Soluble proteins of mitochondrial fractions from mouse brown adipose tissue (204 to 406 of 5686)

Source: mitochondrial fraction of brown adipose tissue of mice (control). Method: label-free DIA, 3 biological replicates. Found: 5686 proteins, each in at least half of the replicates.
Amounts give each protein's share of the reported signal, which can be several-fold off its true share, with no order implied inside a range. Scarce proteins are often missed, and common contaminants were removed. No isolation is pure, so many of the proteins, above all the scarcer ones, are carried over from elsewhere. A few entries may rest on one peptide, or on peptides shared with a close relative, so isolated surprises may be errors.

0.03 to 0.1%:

| Gene name | Annotated in |
| --- | --- |
| Abcd3 | peroxisome |
| Acaa1a | peroxisome |
| Acad11 | peroxisome and mitochondrion |
| Acad8 | mitochondrion |
| Acot1 | cytoplasm and cytosol |
| Acot11 | mitochondrion and cytoplasm |
| Acot13 | cytoplasm and cytosol |
| Acox1 | peroxisome |
| Acsf2 | mitochondrion |
| Acsf3 | mitochondrion |
| Acss3 | mitochondrion |
| Actb | cytoplasm and cytoskeleton |
| Afg3l2 | mitochondrion |
| Agk | mitochondrion |
| Agpat2 | endoplasmic reticulum |
| Aldh4a1 | mitochondrion |
| Aldoa | cytoplasm and myofibril |
| Anxa1 | nucleus and cytoplasm |
| Anxa4 | zymogen granule membrane |
| Apmap | membrane |
| Apoa2 | secreted |
| Apoa4 | secreted |
| Apoh | secreted |
| Apool | mitochondrion |
| Arl11 |  |
| Asb6 | cytoplasm |
| Atad3a | mitochondrion |
| Atp1a2 | membrane and cell membrane |
| Atp5f1c | mitochondrion |
| Atp5f1d | mitochondrion |
| Atp5me | mitochondrion |
| Atp5mk | mitochondrion |
| Atp5pb | mitochondrion |
| Atp5pd | mitochondrion |
| Auh | mitochondrion |
| Bcat2 | mitochondrion |
| Bckdha |  |
| Bcl2l13 | mitochondrion |
| Bphl | mitochondrion |
| C1qbp |  |
| Ca3 | cytoplasm |
| Calm1/Calm2/Calm3 | cytoplasm and cytoskeleton |
| Calr | endoplasmic reticulum and cytoplasm |
| Cavin1 | membrane and caveola |
| Cd81 | cell membrane and basolateral cell membrane |
| Cept1 | endoplasmic reticulum and nucleus |
| Ces1f | lipid droplet and cytoplasm |
| Chchd3 | mitochondrion and cytoplasm |
| Chdh | mitochondrion |
| Chp1 | nucleus and cytoplasm |
| Ckmt2 | mitochondrion |
| Coasy | cytoplasm and mitochondrion |
| Coq3 | mitochondrion |
| Coq6 | mitochondrion and Golgi |
| Coq9 | mitochondrion |
| Cox20 | mitochondrion |
| Cox7a1 | mitochondrion |
| Cyb5a | endoplasmic reticulum and microsome membrane |
| Cyb5b | mitochondrion |
| Dbt | mitochondrion |
| Ddost | endoplasmic reticulum |
| Dhodh | mitochondrion |
| Dhrs4 | peroxisome |
| Dhrs7 | endoplasmic reticulum |
| Dnaja3 | mitochondrion and cytoplasm |
| Dnajc11 | mitochondrion |
| Echdc1 | cytoplasm and cytosol |
| Eci2 | mitochondrion and peroxisome |
| Ecsit | cytoplasm and nucleus |
| Eef1a1 | cytoplasm and nucleus |
| Eef1g |  |
| Ehhadh | peroxisome |
| Ephx2 | cytoplasm and peroxisome |
| Fahd2a | mitochondrion |
| Fmo1 | endoplasmic reticulum |
| Gdi2 | cytoplasm and membrane |
| Gfm1 | mitochondrion |
| Glrx5 | mitochondrion |
| Gm20390 |  |
| Gna13 | membrane and melanosome |
| Got2 | mitochondrion and cell membrane |
| Gpx1 | cytoplasm and mitochondrion |
| Gpx4 | mitochondrion and cytoplasm |
| Grpel1 | mitochondrion |
| Gstk1 | mitochondrion |
| Hint2 | mitochondrion |
| Hsd11b1 | endoplasmic reticulum |
| Hsd17b12 | endoplasmic reticulum |
| Hsd17b4 | peroxisome |
| Hsdl2 | peroxisome and mitochondrion |
| Hsp90b1 | endoplasmic reticulum and sarcoplasmic reticulum lumen |
| Iars2 | mitochondrion |
| Ice1 | nucleus and cajal body |
| Idh1 | cytoplasm and cytosol |
| Isoc2a | cytoplasm and nucleus |
| Ivd | mitochondrion |
| Kxd1 |  |
| Kyat3 |  |
| Lamp2 | lysosome and endosome membrane |
| Lamtor1 | lysosome and late endosome membrane |
| Lap3 | cytoplasm |
| Ldha | cytoplasm |
| Letmd1 | mitochondrion and nucleus |
| Lsm5 | nucleus |
| Lypla1 | cytoplasm and cell membrane |
| Maoa | mitochondrion |
| Maob | mitochondrion |
| Mdh1 | cytoplasm and cytosol |
| Me1 | cytoplasm |
| Mettl7a1 |  |
| Mgll | cytoplasm and cytosol |
| Mgst1 | endoplasmic reticulum and mitochondrion |
| Mpc1 | mitochondrion |
| Mpp1 | cell membrane and cell projection |
| Mrpl12 | mitochondrion |
| Mrpl39 | mitochondrion |
| Mrps23 | mitochondrion |
| Mrps27 | cytoplasm and mitochondrion |
| Mrps33 | mitochondrion |
| Mrps34 | mitochondrion |
| Mrps9 | mitochondrion |
| Mtarc2 | mitochondrion and peroxisome |
| Mtx1 | mitochondrion |
| Mtx2 | mitochondrion |
| Myo1c | cytoplasm and nucleus |
| Napa | cell membrane |
| Ndufa1 | mitochondrion |
| Ndufa9 | mitochondrion |
| Ndufab1 | mitochondrion |
| Ndufs4 | mitochondrion |
| Ndufv3 |  |
| Nfu1 | mitochondrion and cytoplasm |
| Nipsnap1 | mitochondrion |
| Nipsnap2 |  |
| Nit2 | cytoplasm |
| Npc2 | secreted and endoplasmic reticulum |
| Nudt7 | peroxisome |
| Opa1 | mitochondrion |
| P4hb | endoplasmic reticulum and melanosome |
| Pcca | mitochondrion |
| Pdhx | mitochondrion |
| Pdk1 | mitochondrion |
| Plin4 |  |
| Pon3 | secreted and extracellular space |
| Por | endoplasmic reticulum |
| Ppia | cytoplasm and secreted |
| Ppib | endoplasmic reticulum and melanosome |
| Prdx1 | cytoplasm |
| Ptges2 | Golgi and nucleus |
| Ptrh2 | mitochondrion |
| Pvalb |  |
| Q8VE95 |  |
| Rab10 | cytoplasmic vesicle membrane and Golgi |
| Rab1a | Golgi and endoplasmic reticulum |
| Rack1 | cell membrane and cytoplasm |
| Rala | cell membrane and cleavage furrow |
| Rdx | cell membrane and cytoplasm |
| Rmdn1 | cytoplasm and cytoskeleton |
| Rmdn3 | mitochondrion and cytoplasm |
| Rpl12 | cytoplasm |
| Rpl14 | cytoplasm |
| Rpl23a | cytoplasm and nucleus |
| Rpl24 | cytoplasm |
| Rpl3 | nucleus and nucleolus |
| Rpl31 | cytoplasm |
| Rplp2 |  |
| Rpn1 | endoplasmic reticulum |
| Rps14 | cytoplasm and nucleus |
| Rps16 | cytoplasm and nucleus |
| Rps19 | cytoplasm and nucleus |
| Rps25 | cytoplasm |
| Rps28 | cytoplasm and cytosol |
| Rps3 | cytoplasm and nucleus |
| Rps5 | cytoplasm and nucleus |
| Rps9 | cytoplasm and nucleus |
| S100a11 | cytoplasm and nucleus |
| Sacm1l | endoplasmic reticulum and Golgi |
| Scp2 | cytoplasm and peroxisome |
| Sele | cell membrane |
| Sfxn1 | mitochondrion |
| Slc16a1 | cell membrane and basolateral cell membrane |
| Slc25a22 | mitochondrion |
| Slc25a35 | mitochondrion |
| Slc27a1 | cell membrane and mitochondrion |
| Slc2a4 | cell membrane and endomembrane system |
| Snd1 | cytoplasm and nucleus |
| Srsf11 |  |
| Suclg2 | mitochondrion |
| Taldo1 | nucleus and cytoplasm |
| Tecr | endoplasmic reticulum |
| Tf | secreted |
| Timm17b | mitochondrion |
| Timm29 | mitochondrion |
| Tmem126a | mitochondrion |
| Tomm22 | mitochondrion |
| Tuba1a | cytoplasm and cytoskeleton |
| Tubb4b | cytoplasm and cytoskeleton |
| Txnrd2 |  |
| Ucp3 | mitochondrion |
| Upf2 | cytoplasm and perinuclear region |
| Uqcrh | mitochondrion |
| Vapa | endoplasmic reticulum and cell membrane |
| Ywhag | cytoplasm and cytosol |